## SCPL25, Serine carboxypeptidase-like 25 in Arabidopsis thaliana

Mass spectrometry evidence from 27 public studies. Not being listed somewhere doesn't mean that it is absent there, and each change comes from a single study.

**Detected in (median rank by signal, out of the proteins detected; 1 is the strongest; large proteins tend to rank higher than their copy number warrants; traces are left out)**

mature pollen; #1100 of 3700 (1 study)
leaf trichomes; #640 of 940 (1 study)
leaf epidermis (Arabidopsis thaliana with Fusarium graminearum); #1300 of 3600 (1 study)
leaf epidermis; #1400 of 3700 (1 study)
seedling; #1700 of 4600 (10 studies, middle half 1400 to 2500)
whole plant; #1800 of 4600 (3 studies, 1300 to 1900)
seed; #2300 of 7800 (1 study)
shoot; #1900 of 5200 (4 studies, 1500 to 2600)

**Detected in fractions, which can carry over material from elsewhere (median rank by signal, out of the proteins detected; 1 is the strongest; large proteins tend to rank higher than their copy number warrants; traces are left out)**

inflorescence, nuclei-enriched extract; #130 of 3200 (1 study)
leaf, cell wall; #420 of 2300 (1 study)

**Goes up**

72 h vs 48 h after imbibition, in seeds of Arabidopsis thaliana Col-0: 2.9-fold (n=3)
imbibed (48 h) vs freshly harvested seeds, polysomal fraction, in seeds of Arabidopsis thaliana accession Col-0: 9-fold (n=3)
imbibed (48 h) vs after-ripened seeds, monosomal fraction, in seeds of Arabidopsis thaliana accession Cvi-0: 2-fold (n=3)

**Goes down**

cold acclimation vs non-acclimated, in apoplastic cell wall-associated proteins extracted with CaCl2 from rosettes of Arabidopsis thaliana accession Col-0: 1.5-fold (n=4)
Cvi-0 vs Col-0, imbibed seeds, monosomal fraction, in seeds of Arabidopsis thaliana accession Cvi-0 vs seeds of Arabidopsis thaliana accession Col-0: 3.4-fold (n=3)
Cvi-0 vs Col-0, imbibed seeds, polysomal fraction, in seeds of Arabidopsis thaliana accession Cvi-0 vs seeds of Arabidopsis thaliana accession Col-0: 5.5-fold (n=3)
72 h white light vs 0 h (etiolated), in whole seedlings of Arabidopsis thaliana Col-0 grown 3 days in the dark: 1.8-fold (n=3)
96 h white light vs 0 h (etiolated), in whole seedlings of Arabidopsis thaliana Col-0 grown 3 days in the dark: 2.4-fold (n=3)

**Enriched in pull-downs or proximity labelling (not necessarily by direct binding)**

AtGRP7 RNA bait pull-down vs empty beads, in AtGRP7 RNA-bait pull-downs from nuclear protein extract of Arabidopsis thaliana seedlings vs empty-bead pull-downs from nuclear protein extract of Arabidopsis thaliana seedlings: 2-fold (n=4)
pri-miR159a stem-loop RNA pull-down vs empty beads, in streptavidin bead pull-downs of nucleoplasmic extracts from aerial parts of 14-day-old Arabidopsis thaliana Col-0 plants: 2-fold (n=4)